**Proteins in depleted human blood serum**

Blood serum was depleted of its most abundant proteins and analysed by label-free mass spectrometry. The serum was used as a reference for peritoneal fluid from ovarian cancer patients. Depletion strips out most albumin and immunoglobulins, so the remaining proteins rank differently than they would in whole serum.

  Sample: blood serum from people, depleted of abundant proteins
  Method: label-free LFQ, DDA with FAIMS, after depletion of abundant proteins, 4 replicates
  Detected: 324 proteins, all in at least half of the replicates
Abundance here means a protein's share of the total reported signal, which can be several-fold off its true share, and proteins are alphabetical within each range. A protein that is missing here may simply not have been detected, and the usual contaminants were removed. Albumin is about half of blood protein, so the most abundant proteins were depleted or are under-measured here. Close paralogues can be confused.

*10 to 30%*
{"gene": "ALB", "accession": "P02768", "name": "Albumin"}

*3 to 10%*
{"gene": "APOA1", "accession": "P02647", "description": "Apolipoprotein A-I"}
{"gene": "APOB", "accession": "P04114", "description": "Apolipoprotein B-100"}
{"gene": "APOH", "accession": "P02749", "description": "Beta-2-glycoprotein 1"}
{"gene": "C3", "accession": "P01024", "description": "Complement C3"}
{"gene": "C4A", "accession": "P0C0L4", "description": "Complement C4-A"}
{"gene": "CFB", "accession": "P00751", "description": "Complement factor B"}
{"gene": "CFH", "accession": "P08603", "description": "Complement factor H"}
{"gene": "HPX", "accession": "P02790", "description": "Hemopexin"}

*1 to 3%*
{"gene": "A1BG", "accession": "P04217", "protein": "Alpha-1B-glycoprotein"}
{"gene": "AHSG", "accession": "P02765", "protein": "Alpha-2-HS-glycoprotein"}
{"gene": "APOA2", "accession": "P02652", "protein": "Apolipoprotein A-II"}
{"gene": "APOA4", "accession": "P06727", "protein": "Apolipoprotein A-IV"}
{"gene": "AZGP1", "accession": "P25311", "protein": "Zinc-alpha-2-glycoprotein"}
{"gene": "CP", "accession": "P00450", "protein": "Ceruloplasmin"}
{"gene": "F2", "accession": "P00734", "protein": "Prothrombin"}
{"gene": "FN1", "accession": "P02751", "protein": "Fibronectin"}
{"gene": "GC", "accession": "P02774", "protein": "Vitamin D-binding protein"}
{"gene": "ITIH4", "accession": "B7ZKJ8", "protein": "ITIH4 protein"}
{"gene": "KNG1", "accession": "P01042", "protein": "Kininogen-1"}
{"gene": "PLG", "accession": "P00747", "protein": "Plasminogen"}
{"gene": "SERPINA3", "accession": "P01011", "protein": "Alpha-1-antichymotrypsin"}
{"gene": "SERPINC1", "accession": "P01008", "protein": "Antithrombin-III"}
{"gene": "SERPING1", "accession": "P05155", "protein": "Plasma protease C1 inhibitor"}
{"gene": "VTN", "accession": "P04004", "protein": "Vitronectin"}

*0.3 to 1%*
{"gene": "A2M", "accession": "P01023", "protein_name": "Alpha-2-macroglobulin"}
{"gene": "AFM", "accession": "P43652", "protein_name": "Afamin"}
{"gene": "AGT", "accession": "P01019", "protein_name": "Angiotensinogen"}
{"gene": "AMBP", "accession": "P02760", "protein_name": "Protein AMBP"}
{"gene": "APCS", "accession": "P02743", "protein_name": "Serum amyloid P-component"}
{"gene": "APOC3", "accession": "P02656", "protein_name": "Apolipoprotein C-III"}
{"gene": "APOE", "accession": "P02649", "protein_name": "Apolipoprotein E"}
{"gene": "C1R", "accession": "P00736", "protein_name": "Complement C1r subcomponent"}
{"gene": "C4BPA", "accession": "P04003", "protein_name": "C4b-binding protein alpha chain"}
{"gene": "C5", "accession": "P01031", "protein_name": "Complement C5"}
{"gene": "C6", "accession": "P13671", "protein_name": "Complement component C6"}
{"gene": "C7", "accession": "P10643", "protein_name": "Complement component C7"}
{"gene": "CFI", "accession": "P05156", "protein_name": "Complement factor I"}
{"gene": "CLU", "accession": "P10909", "protein_name": "Clusterin"}
{"gene": "GSN", "accession": "P06396", "protein_name": "Gelsolin"}
{"gene": "HP", "accession": "P00738", "protein_name": "Haptoglobin"}
{"gene": "HRG", "accession": "P04196", "protein_name": "Histidine-rich glycoprotein"}
{"gene": "IGHG3", "accession": "P01860", "protein_name": "Immunoglobulin heavy constant gamma 3"}
{"gene": "ITIH1", "accession": "P19827", "protein_name": "Inter-alpha-trypsin inhibitor heavy chain H1"}
{"gene": "ITIH2", "accession": "P19823", "protein_name": "Inter-alpha-trypsin inhibitor heavy chain H2"}
{"gene": "KLKB1", "accession": "P03952", "protein_name": "Plasma kallikrein"}
{"gene": "LRG1", "accession": "P02750", "protein_name": "Leucine-rich alpha-2-glycoprotein"}
{"gene": "PGLYRP2", "accession": "Q96PD5", "protein_name": "N-acetylmuramoyl-L-alanine amidase"}
{"gene": "SERPINA1", "accession": "P01009", "protein_name": "Alpha-1-antitrypsin"}
{"gene": "SERPINF1", "accession": "P36955", "protein_name": "Pigment epithelium-derived factor"}
{"gene": "TF", "accession": "P02787", "protein_name": "Serotransferrin"}
{"gene": "TTR", "accession": "P02766", "protein_name": "Transthyretin"}

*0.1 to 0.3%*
{"gene": "APOC1", "protein_id": "P02654", "protein": "Apolipoprotein C-I"}
{"gene": "APOD", "protein_id": "P05090", "protein": "Apolipoprotein D"}
{"gene": "ATRN", "protein_id": "O75882", "protein": "Attractin"}
{"gene": "C1QA", "protein_id": "P02745", "protein": "Complement C1q subcomponent subunit A"}
{"gene": "C1QB", "protein_id": "P02746", "protein": "Complement C1q subcomponent subunit B"}
{"gene": "C1QC", "protein_id": "P02747", "protein": "Complement C1q subcomponent subunit C"}
{"gene": "C1S", "protein_id": "P09871", "protein": "Complement C1s subcomponent"}
{"gene": "C4BPB", "protein_id": "P20851", "protein": "C4b-binding protein beta chain"}
{"gene": "C8A", "protein_id": "P07357", "protein": "Complement component C8 alpha chain"}
{"gene": "C9", "protein_id": "P02748", "protein": "Complement component C9"}
{"gene": "CFHR1", "protein_id": "Q03591", "protein": "Complement factor H-related protein 1"}
{"gene": "F12", "protein_id": "P00748", "protein": "Coagulation factor XII"}
{"gene": "F13B", "protein_id": "P05160", "protein": "Coagulation factor XIII B chain"}
{"gene": "FGA", "protein_id": "P02671", "protein": "Fibrinogen alpha chain"}
{"gene": "HABP2", "protein_id": "Q14520", "protein": "Factor VII-activating protease"}
{"gene": "IGFALS", "protein_id": "P35858", "protein": "Insulin-like growth factor-binding protein complex acid labile subunit"}
{"gene": "IGHA1", "protein_id": "P01876", "protein": "Immunoglobulin heavy constant alpha 1"}
{"gene": "IGHG1", "protein_id": "P01857", "protein": "Immunoglobulin heavy constant gamma 1"}
{"gene": "IGHM", "protein_id": "P01871", "protein": "Immunoglobulin heavy constant mu"}
{"gene": "IGLC2", "protein_id": "P0DOY2", "protein": "Immunoglobulin lambda constant 2"}
{"gene": "IGLL5/IGLC1", "protein_id": "B9A064", "protein": "Immunoglobulin lambda-like polypeptide 5"}
{"gene": "ITIH3", "protein_id": "Q06033", "protein": "Inter-alpha-trypsin inhibitor heavy chain H3"}
{"gene": "PF4", "protein_id": "P02776", "protein": "Platelet factor 4"}
{"gene": "PROS1", "protein_id": "P07225", "protein": "Vitamin K-dependent protein S"}
{"gene": "PZP", "protein_id": "P20742", "protein": "Pregnancy zone protein"}
{"gene": "RBP4", "protein_id": "P02753", "protein": "Retinol-binding protein 4"}
{"gene": "SAA4", "protein_id": "P35542", "protein": "Serum amyloid A-4 protein"}
{"gene": "SERPINA6", "protein_id": "P08185", "protein": "Corticosteroid-binding globulin"}
{"gene": "SERPIND1", "protein_id": "P05546", "protein": "Heparin cofactor 2"}
{"gene": "SERPINF2", "protein_id": "P08697", "protein": "Alpha-2-antiplasmin"}
{"gene": "THBS1", "protein_id": "P07996", "protein": "Thrombospondin-1"}
{"gene": "VWF", "protein_id": "P04275", "protein": "von Willebrand factor"}

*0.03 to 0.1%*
{"gene_name": "ACTG1/ACTB", "protein_id": "P63261", "description": "Actin, cytoplasmic 2"}
{"gene_name": "APOC2", "protein_id": "P02655", "description": "Apolipoprotein C-II"}
{"gene_name": "APOM", "protein_id": "O95445", "description": "Apolipoprotein M"}
{"gene_name": "BTD", "protein_id": "P43251", "description": "Biotinidase"}
{"gene_name": "C8B", "protein_id": "P07358", "description": "Complement component C8 beta chain"}
{"gene_name": "C8G", "protein_id": "P07360", "description": "Complement component C8 gamma chain"}
{"gene_name": "CD14", "protein_id": "P08571", "description": "Monocyte differentiation antigen CD14"}
{"gene_name": "CD5L", "protein_id": "O43866", "description": "CD5 antigen-like"}
{"gene_name": "CFHR2", "protein_id": "P36980", "description": "Complement factor H-related protein 2"}
{"gene_name": "CFP", "protein_id": "P27918", "description": "Properdin"}
{"gene_name": "CLEC3B", "protein_id": "P05452", "description": "Tetranectin"}
{"gene_name": "CNDP1", "protein_id": "Q96KN2", "description": "Beta-Ala-His dipeptidase"}
{"gene_name": "COMP", "protein_id": "P49747", "description": "Cartilage oligomeric matrix protein"}
{"gene_name": "CPN1", "protein_id": "P15169", "description": "Carboxypeptidase N catalytic chain"}
{"gene_name": "CPN2", "protein_id": "P22792", "description": "Carboxypeptidase N subunit 2"}
{"gene_name": "CST3", "protein_id": "P01034", "description": "Cystatin-C"}
{"gene_name": "ECM1", "protein_id": "Q16610", "description": "Extracellular matrix protein 1"}
{"gene_name": "F10", "protein_id": "P00742", "description": "Coagulation factor X"}
{"gene_name": "F11", "protein_id": "P03951", "description": "Coagulation factor XI"}
{"gene_name": "F5", "protein_id": "P12259", "description": "Coagulation factor V"}
{"gene_name": "F9", "protein_id": "P00740", "description": "Coagulation factor IX"}
{"gene_name": "FBLN1", "protein_id": "P23142", "description": "Fibulin-1"}
{"gene_name": "FCGBP", "protein_id": "Q9Y6R7", "description": "IgGFc-binding protein"}
{"gene_name": "FCN3", "protein_id": "O75636", "description": "Ficolin-3"}
{"gene_name": "GPLD1", "protein_id": "P80108", "description": "Phosphatidylinositol-glycan-specific phospholipase D"}
{"gene_name": "HBA1", "protein_id": "P69905", "description": "Hemoglobin subunit alpha"}
{"gene_name": "HBB/HBD", "protein_id": "P68871", "description": "Hemoglobin subunit beta"}
{"gene_name": "HGFAC", "protein_id": "Q04756", "description": "Hepatocyte growth factor activator serine protease"}
{"gene_name": "IGHG2", "protein_id": "P01859", "description": "Immunoglobulin heavy constant gamma 2"}
{"gene_name": "LGALS3BP", "protein_id": "Q08380", "description": "Galectin-3-binding protein"}
{"gene_name": "LPA", "protein_id": "P08519", "description": "Apolipoprotein(a)"}
{"gene_name": "LUM", "protein_id": "P51884", "description": "Lumican"}
{"gene_name": "MASP1", "protein_id": "P48740", "description": "Mannan-binding lectin serine protease 1"}
{"gene_name": "MST1", "protein_id": "P26927", "description": "Hepatocyte growth factor-like protein"}
{"gene_name": "ORM1", "protein_id": "P02763", "description": "Alpha-1-acid glycoprotein 1"}
{"gene_name": "ORM2", "protein_id": "P19652", "description": "Alpha-1-acid glycoprotein 2"}
{"gene_name": "PON1", "protein_id": "P27169", "description": "Serum paraoxonase/arylesterase 1"}
{"gene_name": "PPBP", "protein_id": "P02775", "description": "Platelet basic protein"}
{"gene_name": "PRG4", "protein_id": "Q92954", "description": "Proteoglycan 4"}
{"gene_name": "PROC", "protein_id": "P04070", "description": "Vitamin K-dependent protein C"}
{"gene_name": "PSG1", "protein_id": "P11464", "description": "Pregnancy-specific beta-1-glycoprotein 1"}
{"gene_name": "SELENOP", "protein_id": "P49908", "description": "Selenoprotein P"}
{"gene_name": "SERPINA4", "protein_id": "P29622", "description": "Kallistatin"}
{"gene_name": "SERPINA7", "protein_id": "P05543", "description": "Thyroxine-binding globulin"}
{"gene_name": "SPARC", "protein_id": "P09486", "description": "SPARC"}

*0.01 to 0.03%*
{"symbol": "ADIPOQ", "accession": "Q15848", "description": "Adiponectin"}
{"symbol": "ANG", "accession": "P03950", "description": "Angiogenin"}
{"symbol": "APOC4", "accession": "P55056", "description": "Apolipoprotein C-IV"}
{"symbol": "APOL1", "accession": "O14791", "description": "Apolipoprotein L1"}
{"symbol": "BCHE", "accession": "P06276", "description": "Cholinesterase"}
{"symbol": "C1RL", "accession": "Q9NZP8", "description": "Complement C1r subcomponent-like protein"}
{"symbol": "CA1", "accession": "P00915", "description": "Carbonic anhydrase 1"}
{"symbol": "CD163", "accession": "Q86VB7", "description": "Scavenger receptor cysteine-rich type 1 protein M130"}
{"symbol": "CD44", "accession": "P16070", "description": "CD44 antigen"}
{"symbol": "CDH5", "accession": "P33151", "description": "Cadherin-5"}
{"symbol": "CFD", "accession": "P00746", "description": "Complement factor D"}
{"symbol": "CFHR3", "accession": "Q02985", "description": "Complement factor H-related protein 3"}
{"symbol": "CFHR5", "accession": "Q9BXR6", "description": "Complement factor H-related protein 5"}
{"symbol": "CHL1", "accession": "A0A087X0M8", "description": "Neural cell adhesion molecule L1-like protein"}
{"symbol": "CPB2", "accession": "Q96IY4", "description": "Carboxypeptidase B2"}
{"symbol": "CRISP3", "accession": "P54108", "description": "Cysteine-rich secretory protein 3"}
{"symbol": "CRP", "accession": "P02741", "description": "C-reactive protein"}
{"symbol": "CRTAC1", "accession": "Q9NQ79", "description": "Cartilage acidic protein 1"}
{"symbol": "DBH", "accession": "P09172", "description": "Dopamine beta-hydroxylase"}
{"symbol": "EFEMP1", "accession": "Q12805", "description": "EGF-containing fibulin-like extracellular matrix protein 1"}
{"symbol": "FCGR3B", "accession": "O75015", "description": "Low affinity immunoglobulin gamma Fc region receptor III-B"}
{"symbol": "FETUB", "accession": "Q9UGM5", "description": "Fetuin-B"}
{"symbol": "GP1BA", "accession": "P07359", "description": "Platelet glycoprotein Ib alpha chain"}
{"symbol": "HSPG2", "accession": "P98160", "description": "Basement membrane-specific heparan sulfate proteoglycan core protein"}
{"symbol": "IGFBP2", "accession": "P18065", "description": "Insulin-like growth factor-binding protein 2"}
{"symbol": "IGFBP3", "accession": "P17936", "description": "Insulin-like growth factor-binding protein 3"}
{"symbol": "IGHA2", "accession": "A0A0G2JMB2", "description": "Immunoglobulin heavy constant alpha 2 (A2m marker)"}
{"symbol": "IGKC", "accession": "P01834", "description": "Immunoglobulin kappa constant"}
{"symbol": "JCHAIN", "accession": "P01591", "description": "Immunoglobulin J chain"}
{"symbol": "LCAT", "accession": "P04180", "description": "Phosphatidylcholine-sterol acyltransferase"}
{"symbol": "LCP1", "accession": "P13796", "description": "Plastin-2"}
{"symbol": "LTF", "accession": "P02788", "description": "Lactotransferrin"}
{"symbol": "LYVE1", "accession": "Q9Y5Y7", "description": "Lymphatic vessel endothelial hyaluronic acid receptor 1"}
{"symbol": "MBL2", "accession": "P11226", "description": "Mannose-binding protein C"}
{"symbol": "PAPPA", "accession": "Q13219", "description": "Pappalysin-1"}
{"symbol": "PI16", "accession": "Q6UXB8", "description": "Peptidase inhibitor 16"}
{"symbol": "QSOX1", "accession": "O00391", "description": "Sulfhydryl oxidase 1"}
{"symbol": "S100A8", "accession": "P05109", "description": "Protein S100-A8"}
{"symbol": "S100A9", "accession": "P06702", "description": "Protein S100-A9"}
{"symbol": "SAA1", "accession": "P0DJI8", "description": "Serum amyloid A-1 protein"}
{"symbol": "SAA2", "accession": "P0DJI9", "description": "Serum amyloid A-2 protein"}
{"symbol": "SELL", "accession": "P14151", "description": "L-selectin"}
{"symbol": "SERPINA10", "accession": "Q9UK55", "description": "Protein Z-dependent protease inhibitor"}
{"symbol": "SERPINA5", "accession": "P05154", "description": "Plasma serine protease inhibitor"}
{"symbol": "SHBG", "accession": "P04278", "description": "Sex hormone-binding globulin"}
{"symbol": "SOD3", "accession": "P08294", "description": "Extracellular superoxide dismutase [Cu-Zn]"}
{"symbol": "TMSB4X", "accession": "P62328", "description": "Thymosin beta-4"}
{"symbol": "VASN", "accession": "Q6EMK4", "description": "Vasorin"}

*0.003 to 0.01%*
{"gene_name": "ADAMTS13", "accession": "Q76LX8", "description": "A disintegrin and metalloproteinase with thrombospondin motifs 13"}
{"gene_name": "ALCAM", "accession": "Q13740", "description": "CD166 antigen"}
{"gene_name": "ALDOA", "accession": "P04075", "description": "Fructose-bisphosphate aldolase A"}
{"gene_name": "ALDOB", "accession": "P05062", "description": "Fructose-bisphosphate aldolase B"}
{"gene_name": "ANPEP", "accession": "P15144", "description": "Aminopeptidase N"}
{"gene_name": "C2", "accession": "P06681", "description": "Complement C2"}
{"gene_name": "C4B", "accession": "P0C0L5", "description": "Complement C4-B"}
{"gene_name": "C8B", "accession": "F5GY80", "description": ""}
{"gene_name": "CA2", "accession": "P00918", "description": "Carbonic anhydrase 2"}
{"gene_name": "CAMP", "accession": "P49913", "description": "Cathelicidin antimicrobial peptide"}
{"gene_name": "CAT", "accession": "P04040", "description": "Catalase"}
{"gene_name": "CFHR4", "accession": "Q92496", "description": "Complement factor H-related protein 4"}
{"gene_name": "CHGA", "accession": "P10645", "description": "Chromogranin-A"}
{"gene_name": "COL18A1", "accession": "P39060", "description": "Collagen alpha-1(XVIII) chain"}
{"gene_name": "COL6A3", "accession": "P12111", "description": "Collagen alpha-3(VI) chain"}
{"gene_name": "COLEC11", "accession": "Q9BWP8", "description": "Collectin-11"}
{"gene_name": "CTBS", "accession": "Q01459", "description": "Di-N-acetylchitobiase"}
{"gene_name": "CTSZ", "accession": "A0A7P0T9G9", "description": "Cathepsin Z"}
{"gene_name": "DEFA3/DEFA1", "accession": "P59666", "description": "Neutrophil defensin 3"}
{"gene_name": "ENPP2", "accession": "Q13822", "description": "Autotaxin"}
{"gene_name": "F13A1", "accession": "P00488", "description": "Coagulation factor XIII A chain"}
{"gene_name": "F7", "accession": "P08709", "description": "Coagulation factor VII"}
{"gene_name": "FBN1", "accession": "P35555", "description": "Fibrillin-1"}
{"gene_name": "FLNA", "accession": "P21333", "description": "Filamin-A"}
{"gene_name": "GPX3", "accession": "P22352", "description": "Glutathione peroxidase 3"}
{"gene_name": "H4C1", "accession": "P62805", "description": "Histone H4"}
{"gene_name": "HLA-A", "accession": "P04439", "description": "HLA class I histocompatibility antigen, A alpha chain"}
{"gene_name": "HPR", "accession": "P00739", "description": "Haptoglobin-related protein"}
{"gene_name": "HSPA5", "accession": "P11021", "description": "Endoplasmic reticulum chaperone BiP"}
{"gene_name": "ICAM1", "accession": "P05362", "description": "Intercellular adhesion molecule 1"}
{"gene_name": "IGF2", "accession": "P01344", "description": "Insulin-like growth factor 2"}
{"gene_name": "IGFBP4", "accession": "P22692", "description": "Insulin-like growth factor-binding protein 4"}
{"gene_name": "IGFBP6", "accession": "P24592", "description": "Insulin-like growth factor-binding protein 6"}
{"gene_name": "IGHV3-7/IGHV3-21/IGHV3-48/…", "accession": "P01780", "description": "Immunoglobulin heavy variable 3-7"}
{"gene_name": "IGKV3-20", "accession": "P01619", "description": "Immunoglobulin kappa variable 3-20"}
{"gene_name": "LBP", "accession": "P18428", "description": "Lipopolysaccharide-binding protein"}
{"gene_name": "LDHB", "accession": "P07195", "description": "L-lactate dehydrogenase B chain"}
{"gene_name": "LILRA3", "accession": "Q8N6C8", "description": "Leukocyte immunoglobulin-like receptor subfamily A member 3"}
{"gene_name": "LRP1", "accession": "Q07954", "description": "Prolow-density lipoprotein receptor-related protein 1"}
{"gene_name": "LTBP1", "accession": "Q14766", "description": "Latent-transforming growth factor beta-binding protein 1"}
{"gene_name": "MASP2", "accession": "O00187", "description": "Mannan-binding lectin serine protease 2"}
{"gene_name": "MCAM", "accession": "P43121", "description": "Cell surface glycoprotein MUC18"}
{"gene_name": "MMRN1", "accession": "Q13201", "description": "Multimerin-1"}
{"gene_name": "MPO", "accession": "P05164", "description": "Myeloperoxidase"}
{"gene_name": "NCAM1", "accession": "P13591", "description": "Neural cell adhesion molecule 1"}
{"gene_name": "OLFM1", "accession": "Q99784", "description": "Noelin"}
{"gene_name": "PCOLCE", "accession": "Q15113", "description": "Procollagen C-endopeptidase enhancer 1"}
{"gene_name": "PEPD", "accession": "P12955", "description": "Xaa-Pro dipeptidase"}
{"gene_name": "PLXDC2", "accession": "Q6UX71", "description": "Plexin domain-containing protein 2"}
{"gene_name": "PRG2", "accession": "P13727", "description": "Bone marrow proteoglycan"}
{"gene_name": "PROZ", "accession": "P22891", "description": "Vitamin K-dependent protein Z"}
{"gene_name": "PSG4", "accession": "Q00888", "description": "Pregnancy-specific beta-1-glycoprotein 4"}
{"gene_name": "PTPRG", "accession": "P23470", "description": "Receptor-type tyrosine-protein phosphatase gamma"}
{"gene_name": "PTPRJ", "accession": "Q12913", "description": "Receptor-type tyrosine-protein phosphatase eta"}
{"gene_name": "PVR", "accession": "P15151", "description": "Poliovirus receptor"}
{"gene_name": "RARRES2", "accession": "Q99969", "description": "Retinoic acid receptor responder protein 2"}
{"gene_name": "RNASE1", "accession": "P07998", "description": "Ribonuclease pancreatic"}
{"gene_name": "SPARCL1", "accession": "Q14515", "description": "SPARC-like protein 1"}
{"gene_name": "SPP2", "accession": "Q13103", "description": "Secreted phosphoprotein 24"}
{"gene_name": "SRGN", "accession": "P10124", "description": "Serglycin"}
{"gene_name": "SSC5D", "accession": "A1L4H1", "description": "Soluble scavenger receptor cysteine-rich domain-containing protein SSC5D"}
{"gene_name": "TFRC", "accession": "P02786", "description": "Transferrin receptor protein 1"}
{"gene_name": "THBS4", "accession": "P35443", "description": "Thrombospondin-4"}
{"gene_name": "TIMP1", "accession": "P01033", "description": "Metalloproteinase inhibitor 1"}
{"gene_name": "TNC", "accession": "P24821", "description": "Tenascin"}
{"gene_name": "TNXB", "accession": "P22105", "description": "Tenascin-X"}
{"gene_name": "TXN", "accession": "P10599", "description": "Thioredoxin"}
{"gene_name": "VCAM1", "accession": "P19320", "description": "Vascular cell adhesion protein 1"}

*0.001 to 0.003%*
{"gene": "ABI3BP", "accession": "Q7Z7G0", "protein": "Target of Nesh-SH3"}
{"gene": "ANGPTL3", "accession": "Q9Y5C1", "protein": "Angiopoietin-related protein 3"}
{"gene": "AOC3", "accession": "Q16853", "protein": "Amine oxidase [copper-containing] 3"}
{"gene": "APMAP", "accession": "Q9HDC9", "protein": "Adipocyte plasma membrane-associated protein"}
{"gene": "APP", "accession": "P05067", "protein": "Amyloid-beta precursor protein"}
{"gene": "AXL", "accession": "P30530", "protein": "Tyrosine-protein kinase receptor UFO"}
{"gene": "BASP1", "accession": "P80723", "protein": "Brain acid soluble protein 1"}
{"gene": "BLVRB", "accession": "P30043", "protein": "Flavin reductase (NADPH)"}
{"gene": "BST1", "accession": "Q10588", "protein": "ADP-ribosyl cyclase/cyclic ADP-ribose hydrolase 2"}
{"gene": "CALR", "accession": "P27797", "protein": "Calreticulin"}
{"gene": "CCL14", "accession": "Q16627", "protein": "C-C motif chemokine 14"}
{"gene": "CD55", "accession": "P08174", "protein": "Complement decay-accelerating factor"}
{"gene": "CD59", "accession": "P13987", "protein": "CD59 glycoprotein"}
{"gene": "CD93", "accession": "Q9NPY3", "protein": "Complement component C1q receptor"}
{"gene": "CFL1", "accession": "P23528", "protein": "Cofilin-1"}
{"gene": "CNTN1", "accession": "Q12860", "protein": "Contactin-1"}
{"gene": "COL6A1", "accession": "P12109", "protein": "Collagen alpha-1(VI) chain"}
{"gene": "CSH2/CSH1/GH1", "accession": "P0DML3", "protein": "Chorionic somatomammotropin hormone 2"}
{"gene": "CST6", "accession": "Q15828", "protein": "Cystatin-M"}
{"gene": "CTSD", "accession": "P07339", "protein": "Cathepsin D"}
{"gene": "CTSS", "accession": "P25774", "protein": "Cathepsin S"}
{"gene": "FCGR3A", "accession": "P08637", "protein": "Low affinity immunoglobulin gamma Fc region receptor III-A"}
{"gene": "FSTL1", "accession": "Q12841", "protein": "Follistatin-related protein 1"}
{"gene": "GAPDH", "accession": "P04406", "protein": "Glyceraldehyde-3-phosphate dehydrogenase"}
{"gene": "GGH", "accession": "Q92820", "protein": "Gamma-glutamyl hydrolase"}
{"gene": "GLIPR2", "accession": "Q9H4G4", "protein": "Golgi-associated plant pathogenesis-related protein 1"}
{"gene": "GP5", "accession": "P40197", "protein": "Platelet glycoprotein V"}
{"gene": "GRN", "accession": "P28799", "protein": "Progranulin"}
{"gene": "IGKV3D-11/IGKV3-11", "accession": "A0A0A0MRZ8", "protein": "Immunoglobulin kappa variable 3D-11"}
{"gene": "IGLV3-19", "accession": "P01714", "protein": "Immunoglobulin lambda variable 3-19"}
{"gene": "IGLV3-25/IGLV3-16/IGLV3-27", "accession": "P01717", "protein": "Immunoglobulin lambda variable 3-25"}
{"gene": "IL6ST", "accession": "P40189", "protein": "Interleukin-6 receptor subunit beta"}
{"gene": "ITGB1", "accession": "P05556", "protein": "Integrin beta-1"}
{"gene": "LYZ", "accession": "P61626", "protein": "Lysozyme C"}
{"gene": "MB", "accession": "P02144", "protein": "Myoglobin"}
{"gene": "MENT", "accession": "Q9BUN1", "protein": "Protein MENT"}
{"gene": "MSN", "accession": "P26038", "protein": "Moesin"}
{"gene": "NID1", "accession": "P14543", "protein": "Nidogen-1"}
{"gene": "NOTCH2", "accession": "Q04721", "protein": "Neurogenic locus notch homolog protein 2"}
{"gene": "NRP1", "accession": "O14786", "protein": "Neuropilin-1"}
{"gene": "OAF", "accession": "Q86UD1", "protein": "Out at first protein homolog"}
{"gene": "PCSK9", "accession": "Q8NBP7", "protein": "Proprotein convertase subtilisin/kexin type 9"}
{"gene": "PEBP4", "accession": "Q96S96", "protein": "Phosphatidylethanolamine-binding protein 4"}
{"gene": "PGLYRP1", "accession": "O75594", "protein": "Peptidoglycan recognition protein 1"}
{"gene": "PKM", "accession": "P14618", "protein": "Pyruvate kinase PKM"}
{"gene": "PLA2G7", "accession": "Q13093", "protein": "Platelet-activating factor acetylhydrolase"}
{"gene": "PPIB", "accession": "P23284", "protein": "Peptidyl-prolyl cis-trans isomerase B"}
{"gene": "PRAP1", "accession": "Q96NZ9", "protein": "Proline-rich acidic protein 1"}
{"gene": "PRDX2", "accession": "P32119", "protein": "Peroxiredoxin-2"}
{"gene": "PROCR", "accession": "Q9UNN8", "protein": "Endothelial protein C receptor"}
{"gene": "RNASE4", "accession": "P34096", "protein": "Ribonuclease 4"}
{"gene": "SELP", "accession": "P16109", "protein": "P-selectin"}
{"gene": "SVEP1", "accession": "Q4LDE5", "protein": "Sushi, von Willebrand factor type A, EGF and pentraxin domain-containing protein 1"}
{"gene": "TGFBI", "accession": "Q15582", "protein": "Transforming growth factor-beta-induced protein ig-h3"}
{"gene": "TGOLN2", "accession": "O43493", "protein": "Trans-Golgi network integral membrane protein 2"}
{"gene": "TPI1", "accession": "P60174", "protein": "Triosephosphate isomerase"}
{"gene": "YWHAZ", "accession": "P63104", "protein": "14-3-3 protein zeta/delta"}

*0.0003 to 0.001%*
{"symbol": "ACE", "accession": "P12821", "description": "Angiotensin-converting enzyme"}
{"symbol": "ADAMTSL4", "accession": "Q6UY14", "description": "ADAMTS-like protein 4"}
{"symbol": "ASGR2", "accession": "P07307", "description": "Asialoglycoprotein receptor 2"}
{"symbol": "CALU", "accession": "O43852", "description": "Calumenin"}
{"symbol": "CNTN3", "accession": "Q9P232", "description": "Contactin-3"}
{"symbol": "FABP5", "accession": "Q01469", "description": "Fatty acid-binding protein 5"}
{"symbol": "IGKV1-17", "accession": "P01599", "description": "Immunoglobulin kappa variable 1-17"}
{"symbol": "IGKV1-8/IGKV1-9", "accession": "A0A0C4DH67", "description": "Immunoglobulin kappa variable 1-8"}
{"symbol": "ISLR", "accession": "O14498", "description": "Immunoglobulin superfamily containing leucine-rich repeat protein"}
{"symbol": "LAMB1", "accession": "P07942", "description": "Laminin subunit beta-1"}
{"symbol": "LGALS3", "accession": "P17931", "description": "Galectin-3"}
{"symbol": "LTA4H", "accession": "P09960", "description": "Leukotriene A-4 hydrolase"}
{"symbol": "OIT3", "accession": "Q8WWZ8", "description": "Oncoprotein-induced transcript 3 protein"}
{"symbol": "PDIA3", "accession": "P30101", "description": "Protein disulfide-isomerase A3"}
{"symbol": "PLXNB1", "accession": "O43157", "description": "Plexin-B1"}
{"symbol": "PSG3/PSG7", "accession": "Q16557", "description": "Pregnancy-specific beta-1-glycoprotein 3"}
{"symbol": "SLC38A10", "accession": "Q9HBR0", "description": "Solute carrier family 38 member 10"}
{"symbol": "TLN1", "accession": "Q9Y490", "description": "Talin-1"}

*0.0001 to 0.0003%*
{"gene": "CACNA2D1", "accession": "P54289", "description": "Voltage-dependent calcium channel subunit alpha-2/delta-1"}
{"gene": "HSP90B1", "accession": "P14625", "description": "Endoplasmin"}
{"gene": "ITGB3", "accession": "P05106", "description": "Integrin beta-3"}
{"gene": "NEO1", "accession": "Q92859", "description": "Neogenin"}

Complement components, apolipoproteins and liver-made carrier proteins such as hemopexin, vitamin D-binding protein and ceruloplasmin lead the list. Albumin still ranks first, so depletion was incomplete.